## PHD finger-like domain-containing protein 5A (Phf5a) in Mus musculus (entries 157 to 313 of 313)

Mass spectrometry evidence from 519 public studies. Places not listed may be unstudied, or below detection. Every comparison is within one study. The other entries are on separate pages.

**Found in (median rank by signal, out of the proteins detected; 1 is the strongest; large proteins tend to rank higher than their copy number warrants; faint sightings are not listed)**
retina: no. 2000 of 4800 (9 studies, middle half 1300 to 2700)
kidney: no. 2400 of 6600 (13 studies, middle half 2200 to 2700)
liver sinusoidal endothelial cells: no. 2400 of 6500 (1 study)
lung: no. 2300 of 6000 (14 studies, middle half 2100 to 2600)
lung neutrophils: no. 1900 of 4000 (2 studies, 1100 to 2600)
peripheral nerve: no. 1600 of 2900 (1 study)
gastric epithelial cells: no. 1900 of 4400 (1 study)
cortical thymic epithelial cells: no. 1600 of 2900 (1 study)
colon: no. 2000 of 4400 (8 studies, middle half 1700 to 2200)
spinal cord neural stem cells: no. 2200 of 5400 (1 study)
Pfa1 embryonic fibroblasts: no. 1300 of 1900 (1 study)
synovial fluid cells: no. 1700 of 3100 (1 study)
tendon: no. 1800 of 3600 (1 study)
epididymal white adipose tissue: no. 2400 of 6200 (3 studies, 540 to 2900)
B16-F10 cells: no. 2600 of 7400 (1 study)
activated splenocytes: no. 2200 of 5000 (1 study)
alveolar type 2 cells: no. 1900 of 3700 (1 study)
fetal liver HSPCs: no. 1900 of 3800 (1 study)
3T3-L1 adipocytes: no. 1700 of 3000 (1 study)
2-cell embryo: no. 1500 of 2200 (1 study)
submandibular gland: no. 2000 of 3900 (1 study)
LM3 cells: no. 2400 of 5800 (1 study)
reprogrammed hepatocytes: no. 2000 of 3800 (1 study)
embryo head: no. 2800 of 7400 (1 study)
calvarial osteoblasts: no. 2300 of 4800 (1 study)
lineage-negative bone marrow cells: no. 2100 of 4000 (1 study)
spinal cord stem cell cultures: no. 2300 of 4900 (1 study)
tail tendon: no. 1600 of 2300 (1 study)
B16 cells: no. 2400 of 5600 (1 study)
lens: no. 1800 of 3100 (2 studies, 1700 to 1900)
spinal cord macrophages: no. 3000 of 8400 (1 study)
GT1-7 cells: no. 2000 of 3700 (1 study)
preosteoclasts: no. 2500 of 5600 (1 study)
thalamus: no. 3100 of 8800 (1 study)
liver: no. 2500 of 5300 (51 studies, middle half 2000 to 3100)
muscle-tendon junction: no. 2000 of 3400 (1 study)
NSC-34 cells: no. 2700 of 6300 (1 study)
small intestine: no. 2800 of 6900 (1 study)
calvaria: no. 2300 of 4600 (1 study)
1-cell embryo: no. 1700 of 2500 (1 study)
N9 microglia: no. 2700 of 6300 (1 study)
skeletal muscle: no. 2400 of 4600 (5 studies, 2100 to 4000)
lung adenocarcinoma cells: no. 2600 of 5500 (1 study)
full-grown oocytes: no. 2000 of 3400 (1 study)
sciatic nerve: no. 2900 of 7000 (3 studies, 2400 to 3100)
peritoneal exudate cells: no. 2400 of 4700 (1 study)
ileum: no. 2800 of 6100 (1 study)
osteoclasts: no. 2100 of 3400 (1 study)
dorsal root ganglion: no. 3400 of 8800 (2 studies, 3100 to 3600)
hypothalamus: no. 2800 of 6200 (4 studies, 1900 to 3200)
brown adipose tissue: no. 2800 of 6000 (3 studies, 2800 to 3000)
adipose tissue: no. 2900 of 6500 (1 study)
kidney tubules: no. 2900 of 6100 (2 studies, 2600 to 3100)
brain: no. 2800 of 6000 (21 studies, middle half 2200 to 3200)
heart: no. 2800 of 5700 (8 studies, middle half 2500 to 3700)
left atrium: no. 2700 of 5300 (2 studies, 2400 to 3000)
glomerular endothelial cells: no. 2400 of 4000 (1 study)
distal colon: no. 2900 of 6000 (1 study)
hippocampal neurons: no. 3400 of 8000 (1 study)
proximal colon: no. 2900 of 5900 (1 study)
primary hepatocytes: no. 2600 of 4900 (2 studies, 2000 to 3300)
mesangial cells: no. 2200 of 3500 (1 study)
pre-B cells: no. 2100 of 3100 (1 study)
circle of Willis: no. 2400 of 4000 (1 study)
hippocampal graft (Homo sapiens with Mus musculus): no. 3300 of 7600 (1 study)
subcutaneous white adipose tissue: no. 3200 of 6900 (2 studies, 2400 to 4000)
podocytes: no. 3400 of 7400 (1 study)
hippocampus: no. 3100 of 6000 (14 studies, middle half 2500 to 4000)
right atrium: no. 3000 of 5500 (2 studies, 2900 to 3000)
visceral adipose tissue: no. 3200 of 6400 (2 studies, 2600 to 3800)
pericytes: no. 2900 of 5000 (1 study)
striatum: no. 3500 of 7200 (4 studies, 1100 to 3900)
subcutaneous adipose tissue: no. 3800 of 8700 (1 study)
peritoneal mast cells: no. 2800 of 4700 (1 study)
lung fibroblasts: no. 3500 of 7100 (1 study)
right ventricle: no. 3000 of 5100 (1 study)
immortalized macrophages: no. 2900 of 4900 (1 study)
glomeruli: no. 4100 of 9700 (1 study)
CLU177 cells: no. 2700 of 4100 (1 study)
MH22a cells: no. 3400 of 6300 (1 study)
sperm: no. 2900 of 4700 (2 studies, 2700 to 3200)
cortico-hippocampal neurons: no. 2700 of 4000 (1 study)
left ventricle: no. 3100 of 4900 (1 study)
neural retina: no. 3500 of 6200 (2 studies, 2800 to 4300)
soleus muscle: no. 3200 of 5100 (2 studies)
cortical astrocytes: no. 3800 of 6500 (1 study)
prefrontal cortex: no. 3500 of 5600 (4 studies, 3300 to 3500)
cerebral cortex: no. 3900 of 6900 (6 studies, 1600 to 5200)
cortex: no. 4400 of 6700 (1 study)
ML-1 cells: no. 4800 of 7000 (1 study)
forebrain: no. 5000 of 7600 (1 study)

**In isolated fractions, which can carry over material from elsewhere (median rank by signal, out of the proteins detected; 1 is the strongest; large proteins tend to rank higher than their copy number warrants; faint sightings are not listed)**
liver, pericentric heterochromatin: no. 190 of 2100 (1 study)
brain microvessels, microvascular fragments: no. 430 of 9100 (1 study)
RAW264.7 cells, phagosomes: no. 260 of 2800 (1 study)
embryonic fibroblasts, chromatin gradient fraction 2: no. 220 of 1900 (1 study)
stem cells, chromatin: no. 340 of 4300 (1 study)
liver, nucleus: no. 330 of 2800 (1 study)
pachytene/diplotene/diakinesis spermatocytes, chromatin: no. 290 of 2000 (1 study)
kidney, nuclear extract: no. 550 of 7200 (1 study)
C2C12 cells, nucleus: no. 550 of 5800 (1 study)
brain, pericentric heterochromatin: no. 400 of 2800 (1 study)
brain, nucleus: no. 460 of 3100 (1 study)
embryonic fibroblasts, chromatin gradient fraction 3: no. 260 of 990 (1 study)
leptotene/zygotene spermatocytes, chromatin: no. 340 of 1700 (1 study)
pluripotent stem cells, chromatin: no. 640 of 5600 (1 study)
liver, nuclear extract: no. 720 of 6500 (1 study)
forebrain excitatory neurons, nucleus: no. 440 of 2100 (1 study)
prostate dorsolateral lobe, extracellular matrix: no. 330 of 1200 (1 study)
embryonic stem cells, nuclear extract: no. 550 of 3200 (2 studies, 540 to 560)
hepatic stellate cells, membranes: no. 770 of 3900 (1 study)
embryonic stem cells, nucleus: no. 880 of 4900 (2 studies, 280 to 1500)
lung, nuclear extract: no. 1100 of 7400 (1 study)
embryonic stem cells, chromatin: no. 720 of 3000 (4 studies, 280 to 970)
cancer-associated fibroblasts, culture medium: no. 810 of 3400 (1 study)
mesothelial cells, membranes: no. 1100 of 6000 (1 study)
small intestinal epithelial cells, membranes: no. 1200 of 6400 (1 study)
iKras PDAC cells, OOPS organic phase: no. 770 of 2600 (1 study)
T-cell blasts, exosomes: no. 870 of 3100 (1 study)
bone marrow neutrophils, neutrophil extracellular traps: no. 1200 of 4600 (1 study)
mesothelial cells, cytosol: no. 1200 of 4200 (1 study)
early differentiated embryonic stem cells, chromatin: no. 1300 of 4200 (1 study)
bone marrow, membranes: no. 1900 of 8500 (1 study)
bone marrow, cytoplasm: no. 1900 of 7300 (1 study)

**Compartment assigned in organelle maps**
nucleus: liver, RAW264.7 cells
nucleus, non-chromatin: E14TG2a cells

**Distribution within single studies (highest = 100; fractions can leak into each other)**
microglia 100, BV-2 cells 23, cultured microglia 10
paw skin 100, dorsal root ganglion 66, dorsal spinal cord 62, sciatic nerve 28
fractions of 4T1 cells: 2800 g pellet 100, large extracellular vesicles 80, small extracellular vesicles 76, blebbisomes 56

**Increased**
secreted proteins in concentrated culture supernatant of mouse 9091 pancreatic cancer cells; trametinib plus nintedanib (3 days) vs untreated: 2.7-fold (n=3)
secreted proteins in concentrated culture supernatant of mouse 9091 pancreatic cancer cells; trametinib plus nintedanib (7 days) vs untreated: 3.9-fold (n=3)
EpCAM+ colonic epithelial cells sorted from distal colon of C57BL/6 mice; wild-type C. rodentium-attached cells (6 dpi) vs uninfected: 1.5-fold (n=3)
EpCAM+ colonic epithelial cells sorted from distal colon of C57BL/6 mice; CRM12 C. rodentium-attached cells (6 dpi) vs uninfected: 1.4-fold (n=3)
immortalized mouse macrophages (wild type); LPS (6 h) vs untreated: 2.2-fold (n=3)
mouse MBEC4 brain microvascular endothelial cells; low arginine vs normal arginine medium, both with DMSO: 1.5-fold (n=3)
mouse oocytes and preimplantation embryos; morula vs 8-cell embryo: 1.7-fold (n=3)
mouse NIH-3T3 fibroblasts; valinomycin vs vehicle: quantified only in Valinomycin (n=3)
right ventricle of mice; Pkp2 conditional knockout vs control: 1.5-fold (n=5)

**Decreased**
brain of C57BL/6J mice; 4 weeks vs 1 week of age: 1.5-fold (n=9)
neutrophils differentiated from mouse Hoxb8 cells for 4 days vs mouse Hoxb8 cell-derived progenitors, before differentiation; day 4 neutrophils vs day 0 progenitors, control cells: 2.9-fold (n=3)
immortalized bone-marrow-derived macrophages from mice; Pam3CSK4 (100 ng/mL, 6 h) vs untreated: 3.9-fold (n=3)
kidney of C57BL/6J mice; 4 weeks vs 1 week of age: 1.7-fold (n=10)
phagosomes isolated from RAW264.7 mouse macrophages; IFN-γ activation vs resting: 2.7-fold (n=3)

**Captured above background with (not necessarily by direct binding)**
RNA-bound peptides from brain cells of 12-week-old wild-type and R6/2 Huntington's disease model mice; UV cross-linked vs non-cross-linked, R6/2 model: quantified only in HD UV (n=5)
streptavidin pull-downs of EdU-labelled DNA-bound proteins from murine polyomavirus-infected C57 mouse embryonic fibroblasts; EdU pulse-chase (2 h) vs DMSO control with 2 h chase: 4.3-fold (n=5)
ChIP pull-downs of crosslinked chromatin from mouse liver; TRF2 ChIP vs IgG ChIP: quantified only in TRF2 ChIP (n=4)
anti-KLF5 and control IgG immunoprecipitations from mouse trophoblast stem cells; KLF5 antibody pull-down vs IgG control: 3.3-fold (n=3)

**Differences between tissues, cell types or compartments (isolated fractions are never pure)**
Mus musculus; brain capillary fraction vs whole brain lysate: 2.1-fold higher (n=4)
Mus musculus; isolated brain endothelial cells vs full brain tissue: 5.8-fold higher (n=4)
Mus musculus; cerebellum vs frontal cortex: 1.6-fold higher (n=8)
fractions of E14 mouse embryonic stem cells; nuclear extract vs cytosolic fraction: 4.5-fold higher (n=2)
Mus musculus nuclear extract; lung vs liver, ZT7: 2.5-fold lower (n=3)
Mus musculus; outer nuclear layer vs photoreceptor segments, in control mice: 8.2-fold higher (n=6)
Mus musculus T-cell blasts; exosomes vs parental cell lysate: 5.7-fold higher (n=3)
Mus musculus T-cell blasts; TIS vs parental cell lysate: 4.5-fold higher (n=3)
Mus musculus T-cell blasts; exosomes vs parental cell lysate: 1.9-fold lower (n=3)

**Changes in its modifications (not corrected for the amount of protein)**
Y51 phosphotyrosine (P83870): mouse NMuMG mammary epithelial cells stably expressing the indicated construct; Fgfr2 lacking exon 18 vs full-length Fgfr2: 2.1-fold higher (n=3)
Y70 phosphotyrosine (P83870): mouse NMuMG mammary epithelial cells stably expressing the indicated construct; Fgfr2 lacking exon 18 vs full-length Fgfr2: 3.6-fold higher (n=3)